**N-myc downstream regulated 1 (NDRG1), Gallus gallus**

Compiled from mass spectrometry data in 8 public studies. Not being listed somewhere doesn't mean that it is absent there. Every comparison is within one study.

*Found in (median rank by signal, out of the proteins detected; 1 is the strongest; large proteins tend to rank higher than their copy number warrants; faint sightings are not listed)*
- liver	#800 of 5300 (1 study)
- brain	#1800 of 6300 (1 study)
- embryonic fibroblasts	#1400 of 2300 (1 study)
- midbrain	#3200 of 5800 (1 study)
- bursa of Fabricius (Gallus gallus with Reticuloendotheliosis virus)	#3200 of 5600 (1 study)

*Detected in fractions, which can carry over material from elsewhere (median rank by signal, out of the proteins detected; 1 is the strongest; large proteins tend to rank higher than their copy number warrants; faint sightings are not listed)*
- pectoralis major muscle, sarcoplasmic reticulum	#190 of 1700 (1 study)

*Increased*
- chondrogenic micromass cultures from chicken embryonic limb bud chondroprogenitor cells; day 15 vs day 1 of chondrogenic culture: 11x (n=3)
- chondrogenic micromass cultures from chicken embryonic limb bud chondroprogenitor cells; day 6 vs day 1 of chondrogenic culture: 3.4x (n=3)

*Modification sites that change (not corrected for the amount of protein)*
- T335+S342 phosphorylation (A0A3Q3A8D7): chicken embryos (blastoderm); cold storage at 16 °C for 1 day vs fresh: 1.3x lower (n=3)
- T335+S342 phosphorylation (A0A3Q3A8D7): chicken embryos (blastoderm); diapause (cold storage at 16 °C for about a week) vs fresh: 1.3x lower (n=3)
- T346 phosphorylation (A0A3Q3A8D7): chicken embryos (blastoderm); diapause (cold storage at 16 °C for about a week) vs fresh: 2.1x lower (n=3)
- T346 phosphorylation (A0A3Q3A8D7): chicken embryos (blastoderm); 4 h incubation at 37.8 °C vs diapause: 1.6x higher (n=3)
- T346+S352 phosphorylation (A0A3Q3A8D7): chicken embryos (blastoderm); cold storage at 16 °C for 1 day vs fresh: 2.7x lower (n=3)
- T346+S352 phosphorylation (A0A3Q3A8D7): chicken embryos (blastoderm); diapause (cold storage at 16 °C for about a week) vs fresh: 3.9x lower (n=3)
- T346+S352 phosphorylation (A0A3Q3A8D7): chicken embryos (blastoderm); 4 h incubation at 37.8 °C vs diapause: 2.9x higher (n=3)